Gallus gallus Uncharacterized protein (CYP4V2) [E1BYW5]

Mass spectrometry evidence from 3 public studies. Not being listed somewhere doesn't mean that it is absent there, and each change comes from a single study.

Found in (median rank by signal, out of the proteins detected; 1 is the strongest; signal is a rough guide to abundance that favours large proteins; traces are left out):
liver; no. 1000 of 5300 (1 study)

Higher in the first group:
day 15 vs day 1 of chondrogenic culture, in chondrogenic micromass cultures from chicken embryonic limb bud chondroprogenitor cells: quantified only in Day 15 (n=3)
day 6 vs day 1 of chondrogenic culture, in chondrogenic micromass cultures from chicken embryonic limb bud chondroprogenitor cells: quantified only in Day 6 (n=3)

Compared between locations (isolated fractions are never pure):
migrasomes (collagen) vs cell body, in Gallus gallus embryo cells: 4.2× higher (n=3)